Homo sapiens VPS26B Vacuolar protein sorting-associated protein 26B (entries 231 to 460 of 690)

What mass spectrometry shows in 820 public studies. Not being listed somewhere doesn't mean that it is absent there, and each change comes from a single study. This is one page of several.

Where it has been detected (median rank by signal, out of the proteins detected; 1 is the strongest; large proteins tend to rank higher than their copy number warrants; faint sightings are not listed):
motor cortex [rank 1800 of 3000 (1 study)]
peripheral blood leukemia cells [rank 2400 of 5600 (3 studies, 2400 to 2900)]
mammary epithelial and breast cancer cell lines [rank 2100 of 4300 (1 study)]
pancreatic tumor epithelium [rank 1800 of 3200 (1 study)]
HPB-ALL cells [rank 1800 of 3200 (1 study)]
HFFF-TERT fibroblasts [rank 2700 of 6900 (2 studies, 2300 to 3000)]
dental pulp stem cells [rank 2100 of 4400 (1 study)]
bile duct [rank 2200 of 4600 (1 study)]
glioblastoma tumor [rank 1800 of 3100 (1 study)]
blood outgrowth endothelial cells [rank 3000 of 8300 (1 study)]
cholangiocytes [rank 2800 of 7500 (1 study)]
CD3+ T cells [rank 1800 of 3100 (1 study)]
skull [rank 2100 of 4200 (2 studies, 1100 to 3200)]
2-cell embryo [rank 2600 of 6100 (1 study)]
melanoma [rank 2800 of 7300 (3 studies, 2500 to 4300)]
CD34+ hematopoietic stem/progenitor cells [rank 2800 of 7000 (1 study)]
peripheral blood leukocytes [rank 2100 of 4100 (1 study)]
granulosa cells [rank 2400 of 5200 (2 studies)]
renal proximal tubular epithelial cells (Homo sapiens with BK polyomavirus) [rank 2900 of 7500 (1 study)]
NCI-H1568 cells [rank 2800 of 7200 (1 study)]
U937 cells [rank 2600 of 6100 (4 studies, 2100 to 2900)]
KGN cells [rank 2300 of 4600 (2 studies, 2000 to 2500)]
placenta barrier model [rank 2800 of 7000 (1 study)]
QBI-293 cells [rank 2800 of 7000 (1 study)]
THP-1 macrophages [rank 2500 of 5500 (6 studies, 2100 to 3700)]
liver [rank 2300 of 4800 (17 studies, middle half 2100 to 2500)]
lung microvascular endothelial cells [rank 2300 of 4600 (1 study)]
aortic valve [rank 2100 of 3800 (1 study)]
bone marrow mesenchymal stem cells [rank 2800 of 7100 (1 study)]
HFFF-TERT fibroblasts (Homo sapiens with Vaccinia virus) [rank 2800 of 6900 (2 studies, 2500 to 3100)]
myoblasts (Homo sapiens with Zika virus) [rank 1900 of 3300 (1 study)]
HFF-1 cells [rank 2500 of 5400 (3 studies, 1600 to 3100)]
colorectal tumor [rank 2700 of 6100 (3 studies, 2600 to 3100)]
heart left ventricle [rank 2800 of 6800 (2 studies, 2200 to 3400)]
1BR3-hTERT cells [rank 2900 of 7400 (1 study)]
skin [rank 2400 of 5000 (4 studies, 1500 to 3000)]
foreskin fibroblasts [rank 2900 of 7200 (1 study)]
MOLT-16 cells [rank 2000 of 3400 (1 study)]
Panc-1 cells [rank 2700 of 6200 (6 studies, 1400 to 3400)]
HaCaT cells [rank 3100 of 8400 (3 studies, 2000 to 3500)]
colon mucosa [rank 2300 of 4600 (2 studies)]
urinary bladder [rank 2300 of 4600 (1 study)]
hTERT RPE-1 cells [rank 2900 of 7100 (3 studies, 2400 to 3800)]
HPNE cells [rank 2400 of 4900 (1 study)]
AML blasts [rank 2400 of 5000 (1 study)]
Panc 10.05 cells [rank 2500 of 5500 (1 study)]
adipose tissue mast cells [rank 1900 of 3000 (1 study)]
temporal lobe [rank 2100 of 3800 (1 study)]
breast [rank 2400 of 5000 (2 studies, 1600 to 3200)]
bronchial epithelial cells [rank 2500 of 5500 (1 study)]
aortic endothelial cells [rank 3200 of 8600 (1 study)]
macrophages [rank 2100 of 3600 (2 studies, 2000 to 2200)]
ARPE-19 cells [rank 2800 of 6600 (2 studies, 2500 to 3100)]
N/TERT-1 keratinocytes [rank 2900 of 6900 (1 study)]
pancreatic cancer cells [rank 2900 of 7000 (2 studies, 2600 to 3200)]
MKL-1 cells (Homo sapiens with Merkel cell polyomavirus) [rank 2200 of 3900 (1 study)]
AsPC-1 cells [rank 2900 of 6700 (1 study)]
PEER cells [rank 2000 of 3400 (1 study)]
22Rv1 cells [rank 2800 of 6300 (4 studies, 1500 to 3500)]
esophagus [rank 2700 of 5800 (3 studies, 1700 to 3100)]
TT cells [rank 3200 of 8100 (1 study)]
urothelial cells (Homo sapiens with BK polyomavirus) [rank 3000 of 7500 (1 study)]
MCF-7 cells [rank 2900 of 6900 (15 studies, middle half 2600 to 3900)]
hematopoietic stem cells [rank 2100 of 3500 (1 study)]
thoracic aorta [rank 2900 of 6800 (1 study)]
liver sinusoidal endothelial cells [rank 2900 of 6800 (1 study)]
urothelial cells [rank 3100 of 7500 (1 study)]
colorectal cancer organoids [rank 2800 of 6300 (2 studies, 2200 to 3500)]
tear fluid [rank 2000 of 3200 (2 studies, 1700 to 2300)]
liver endothelial cells [rank 3200 of 8400 (1 study)]
THP-1 cells [rank 2500 of 5100 (13 studies, middle half 2000 to 3100)]
ventricular zone [rank 1800 of 2600 (1 study)]
liver metastasis [rank 3000 of 7000 (1 study)]
induced pluripotent stem cells [rank 3100 of 7800 (11 studies, middle half 3000 to 4200)]
bronchial epithelial cells (Homo sapiens with Severe acute respiratory syndrome-related coronavirus) [rank 2600 of 5400 (1 study)]
colon goblet cells [rank 2900 of 6800 (1 study)]
EBC-1 cells [rank 3000 of 7100 (1 study)]
dermal lymphatic endothelial cells [rank 2400 of 4600 (1 study)]
glioma stem cells [rank 3300 of 8500 (2 studies, 3000 to 3600)]
Tig120 fibroblasts [rank 2100 of 3500 (1 study)]
monocytes [rank 1900 of 2900 (2 studies, 1900 to 2000)]
sperm [rank 2600 of 5000 (3 studies, 1400 to 3000)]
iPSC-derived astrocytes [rank 3000 of 6800 (4 studies, 2100 to 3100)]
Capan-2 cells [rank 2500 of 4900 (1 study)]
A375 cells [rank 2800 of 6100 (11 studies, middle half 2600 to 3000)]
U1 cells (Homo sapiens with Human immunodeficiency virus 1) [rank 2900 of 6400 (1 study)]
GAMG cells [rank 3000 of 7000 (2 studies, 2700 to 3400)]
cancer cell lines [rank 3000 of 6900 (2 studies, 2300 to 3700)]
OCI-AML2 cells [rank 2600 of 5200 (2 studies, 2200 to 3000)]
monocyte-derived mature dendritic cells (Homo sapiens with Human alphaherpesvirus 1) [rank 2300 of 3900 (1 study)]
SK-N-BE(2)-C cells [rank 2500 of 4700 (1 study)]
gingival fibroblasts (Homo sapiens with Human alphaherpesvirus 1) [rank 2600 of 5200 (1 study)]
testis [rank 2800 of 5700 (1 study)]
endothelial colony forming cells [rank 3300 of 8300 (1 study)]
stem cell-derived cardiomyocyte aggregates [rank 2300 of 4000 (1 study)]
anterior lens capsule [rank 2700 of 5500 (1 study)]
germinal vesicle oocytes [rank 2800 of 6000 (1 study)]
iPSC-derived myoblasts [rank 2800 of 5700 (1 study)]
bone marrow plasma cells [rank 2800 of 5900 (1 study)]
head and neck squamous cell carcinoma tumor [rank 3500 of 9200 (1 study)]
MDA-MB-415 cells [rank 2300 of 4000 (1 study)]
IMR-90 cells [rank 3200 of 7500 (1 study)]
patient-derived glioblastoma cells [rank 2400 of 4100 (1 study)]
LGG275 astrocytoma cells [rank 2700 of 5300 (1 study)]
ML-2 cells [rank 2800 of 5800 (1 study)]
KBM-7 cells [rank 3200 of 7500 (1 study)]
medulla oblongata [rank 2000 of 2900 (1 study)]
PC-3 cells [rank 3100 of 6600 (8 studies, middle half 2900 to 3300)]
keratinocytes [rank 2400 of 4200 (4 studies, 1800 to 2900)]
kidney [rank 2500 of 4500 (3 studies, 1900 to 4400)]
meibomian gland carcinoma cells [rank 2300 of 3800 (1 study)]
peripheral blood AML blasts [rank 2800 of 5500 (1 study)]
bronchial epithelial cells (Homo sapiens with Severe acute respiratory syndrome coronavirus 2) [rank 2800 of 5400 (1 study)]
exocrine pancreas parenchyma [rank 2900 of 5900 (1 study)]
HCCLM3 cells [rank 2900 of 5800 (1 study)]
umbilical vein endothelial cells [rank 2900 of 5900 (3 studies, 2300 to 3400)]
brown adipocytes [rank 2100 of 3100 (1 study)]
SK-BR-3 cells [rank 2800 of 5600 (3 studies, 2200 to 3000)]
SW620 cells [rank 3100 of 6500 (3 studies, 2200 to 3500)]
RCC4 cells [rank 3000 of 6300 (1 study)]
pancreatic stroma [rank 2800 of 5300 (1 study)]
K562 cells [rank 3100 of 6500 (18 studies, middle half 2700 to 3600)]
acute myeloid leukemia cells [rank 2500 of 4300 (1 study)]
left ventricle [rank 2700 of 5000 (5 studies, 2600 to 3200)]
myocardium [rank 3000 of 6000 (1 study)]
MDA-MB-468 cells [rank 3200 of 6700 (3 studies, 3100 to 3400)]
thymus [rank 2100 of 3100 (1 study)]
trophectoderm-like cells [rank 3600 of 8600 (1 study)]
H441 cells [rank 3400 of 7700 (2 studies, 3200 to 3600)]
SD-1 cells [rank 2900 of 5700 (1 study)]
bone marrow mesenchymal progenitor cells [rank 2300 of 3500 (1 study)]
gastric cancer cell lines [rank 3300 of 7500 (1 study)]
cancer-associated fibroblasts [rank 3200 of 6700 (2 studies, 2900 to 3500)]
MIA PaCa-2 cells [rank 3000 of 6100 (7 studies, 2100 to 4000)]
hepatocytes [rank 2600 of 4500 (5 studies, 2400 to 3000)]
MRC-5 cells [rank 3000 of 5900 (1 study)]
EGI-1 cells [rank 3000 of 5800 (1 study)]
kidney cortex [rank 3100 of 6200 (1 study)]
COR-L24 cells [rank 3600 of 8500 (1 study)]
CD4+ T cells [rank 3400 of 7700 (2 studies, 3100 to 3800)]
AMO-1 cells [rank 2800 of 5300 (1 study)]
glioblastoma primary cells [rank 2200 of 3200 (1 study)]
MO3.13 cells [rank 2200 of 3100 (1 study)]
skeletal muscle myotubes [rank 2200 of 3300 (1 study)]
pleura [rank 2900 of 5500 (1 study)]
kidney tubules [rank 2800 of 5000 (1 study)]
A2780 cells [rank 3400 of 7300 (3 studies, 1500 to 3500)]
A549-ACE2 cells (Homo sapiens with Severe acute respiratory syndrome coronavirus 2) [rank 3000 of 5700 (2 studies, 2900 to 3100)]
left atrium [rank 2900 of 5300 (1 study)]
mature monocyte-derived dendritic cells [rank 2400 of 3800 (1 study)]
diffuse intrinsic pontine glioma cells [rank 2300 of 3300 (1 study)]
bronchoalveolar lavage fluid [rank 2700 of 4600 (1 study)]
rectal cancer [rank 2500 of 4000 (1 study)]
HFFF-TERT fibroblasts (Homo sapiens with Human betaherpesvirus 5) [rank 3300 of 7000 (2 studies, 3200 to 3400)]
enteroids [rank 3100 of 6300 (1 study)]
coronary artery smooth muscle cells [rank 2300 of 3400 (1 study)]
T-REx-293 cells [rank 3700 of 8900 (1 study)]
A549 cells (Homo sapiens with Simian adenovirus Y25 with Severe acute respiratory syndrome coronavirus 2) [rank 3200 of 6400 (1 study)]
HEK293T cells [rank 3200 of 6400 (25 studies, middle half 2500 to 3700)]
NLF cells [rank 2400 of 3600 (1 study)]
MRC-5 cells (Homo sapiens with Simian adenovirus Y25 with Severe acute respiratory syndrome coronavirus 2) [rank 3100 of 5900 (1 study)]
SUM159PT cells [rank 3000 of 5600 (5 studies, 2000 to 4000)]
right atrium [rank 2900 of 5200 (2 studies, 2700 to 3100)]
tumor pericytes [rank 3000 of 5600 (1 study)]
PeTa cells [rank 2400 of 3700 (1 study)]
MelJuSo cells [rank 3300 of 6700 (1 study)]
endothelial cells [rank 2600 of 4300 (1 study)]
colon organoids [rank 3400 of 7500 (1 study)]
MEG-01 cells [rank 3400 of 7300 (2 studies, 3000 to 3900)]
iPSC-derived podocytes [rank 2300 of 3400 (1 study)]
HMEC-1 cells [rank 2300 of 3300 (1 study)]
HaCaT cells (Homo sapiens with Human alphaherpesvirus 1) [rank 3100 of 5800 (1 study)]
HepG2 cells [rank 3500 of 7400 (14 studies, middle half 2700 to 3700)]
RKO cells [rank 3400 of 7100 (4 studies, 2800 to 4000)]
MAST109 cells [rank 3800 of 8700 (1 study)]
myotubes [rank 2800 of 4800 (1 study)]
D283 Med cells [rank 4000 of 9600 (1 study)]
skin-derived mast cells [rank 2600 of 4100 (1 study)]
pericytes [rank 3300 of 6500 (1 study)]
K029A cells [rank 3300 of 6600 (1 study)]
jejunal enterocytes [rank 3200 of 6200 (1 study)]
HT-1080 cells [rank 3200 of 6200 (4 studies, 1700 to 3900)]
BJ-5ta cells [rank 3300 of 6400 (1 study)]
brain microvascular endothelial cells [rank 2900 of 5100 (4 studies, 1700 to 3100)]
HEK293 cells [rank 3500 of 7100 (28 studies, middle half 2900 to 4000)]
SNU-C5 cells (Homo sapiens with Escherichia coli) [rank 3900 of 9100 (1 study)]
CD34+ bone marrow cells [rank 2600 of 4100 (1 study)]
GSC456 glioblastoma stem cells [rank 3500 of 7000 (1 study)]
BT-20 cells [rank 3200 of 6000 (2 studies, 2500 to 3900)]
U2OS cells [rank 3600 of 7400 (7 studies, 2300 to 5300)]
femoral artery [rank 2500 of 3600 (1 study)]
monocyte-derived mature dendritic cells (Homo sapiens with Human alphaherpesvirus 2) [rank 2600 of 3900 (1 study)]
A549-ACE2 cells [rank 3200 of 5700 (2 studies, 3000 to 3300)]
PNT1A cells [rank 3000 of 5300 (1 study)]
embryonic stem cells [rank 3800 of 8100 (4 studies, 3000 to 4500)]
iPSC-derived cardiomyocytes [rank 3300 of 6200 (5 studies, 1500 to 5100)]
Mast97 cells [rank 3900 of 8700 (1 study)]
HAP1 cells [rank 3600 of 7100 (10 studies, middle half 2800 to 3600)]
MDA-MB-231 cells [rank 3300 of 6000 (12 studies, middle half 2100 to 3600)]
Calu-3 cells (Homo sapiens with Severe acute respiratory syndrome coronavirus 2) [rank 3600 of 7400 (3 studies, 3500 to 4600)]
CHME3 cells [rank 2600 of 3800 (1 study)]
colon [rank 2800 of 4400 (5 studies, 1900 to 3100)]
SNU-C5 cells [rank 3800 of 8000 (1 study)]
RS4;11 cells [rank 3200 of 5800 (1 study)]
HMC3 cells [rank 3800 of 8100 (2 studies, 3600 to 4000)]
NCI-H2030 cells [rank 3200 of 5600 (2 studies, 2700 to 3700)]
heart [rank 2800 of 4300 (2 studies, 2700 to 2900)]
H1299 cells [rank 3700 of 7500 (2 studies, 3400 to 4000)]
cervical squamous cell carcinoma cells [rank 3400 of 6300 (1 study)]
HFFF2 cells [rank 3500 of 6700 (1 study)]
Huh7 xenograft tumor (Homo sapiens with Mus musculus) [rank 2800 of 4400 (1 study)]
transplanted colon organoids [rank 2900 of 4700 (1 study)]
coronary artery endothelial cells [rank 3000 of 4800 (1 study)]
BT40 cells [rank 2900 of 4600 (1 study)]
right atrial appendage [rank 2700 of 3900 (1 study)]
HBEC3-KT cells [rank 2900 of 4600 (1 study)]
HFF-1 cells (Homo sapiens with Human betaherpesvirus 5) [rank 3100 of 5100 (1 study)]
MUTZ-3 cells [rank 2800 of 4200 (1 study)]
tonsil [rank 3100 of 5000 (1 study)]
THP-1 macrophages (Homo sapiens with Vaccinia virus) [rank 3700 of 7200 (1 study)]
osteosarcoma cells [rank 3700 of 7100 (1 study)]
A375R cells [rank 3300 of 5600 (1 study)]
nasal epithelium ALI culture (Homo sapiens with Severe acute respiratory syndrome coronavirus 2) [rank 2900 of 4300 (1 study)]
HFFF2 cells (Homo sapiens with Human betaherpesvirus 5) [rank 3600 of 6800 (1 study)]
intestinal epithelial cell monolayers [rank 3200 of 5500 (1 study)]
nasal epithelium ALI culture [rank 2900 of 4300 (1 study)]
HCT116 cells [rank 3600 of 7000 (14 studies, middle half 3100 to 4000)]
HEK293A cells [rank 2900 of 4400 (1 study)]
A549-hACE2 cells (Homo sapiens with Severe acute respiratory syndrome coronavirus 2) [rank 3600 of 6700 (1 study)]
pelvis [rank 3200 of 5400 (1 study)]